**Q8SCQ8 PHIKZ254, Pseudomonas phage phiKZ**

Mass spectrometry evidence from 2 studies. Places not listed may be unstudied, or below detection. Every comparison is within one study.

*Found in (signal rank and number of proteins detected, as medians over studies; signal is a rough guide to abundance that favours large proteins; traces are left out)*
* cultured cells (Pseudomonas aeruginosa with Pseudomonas phage phiKZ): #1600 of 3000 (2 studies, 920 to 2300)

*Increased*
* Pseudomonas aeruginosa cells grown in culture; phiKZ infection (5 min) vs uninfected, without Juk: 3.1x (n=3)

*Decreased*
* Pseudomonas aeruginosa cells grown in culture; Juk-expressing vs Juk-lacking cells, both infected with phiKZ for 5 min: 2.6x (n=3)